## RPL7, Large ribosomal subunit protein uL30, Equus caballus

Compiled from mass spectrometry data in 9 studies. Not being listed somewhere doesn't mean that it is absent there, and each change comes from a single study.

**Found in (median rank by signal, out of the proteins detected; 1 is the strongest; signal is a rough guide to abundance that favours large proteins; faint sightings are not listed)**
  articular cartilage; no. 180 of 3000 (1 study)
  yolk sac fluid; no. 100 of 660 (1 study)
  right ventricle; no. 420 of 4600 (1 study)
  myofibroblasts; no. 510 of 3200 (1 study)
  endometrium; no. 470 of 2000 (1 study)
  right atrium; no. 690 of 3900 (2 studies, 460 to 920)
  left ventricle; no. 680 of 3600 (2 studies, 440 to 920)
  deep digital flexor tendon; no. 730 of 3900 (1 study)
  dental pulp; no. 430 of 880 (1 study)
  left atrium; no. 910 of 3100 (3 studies, 480 to 1100)
  superficial digital flexor tendon; no. 1500 of 4600 (1 study)
  common digital extensor tendon; no. 1700 of 3800 (1 study)

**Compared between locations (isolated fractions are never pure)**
  deep digital flexor tendon vs common digital extensor tendon [Equus caballus]: 2.8x higher (n=19)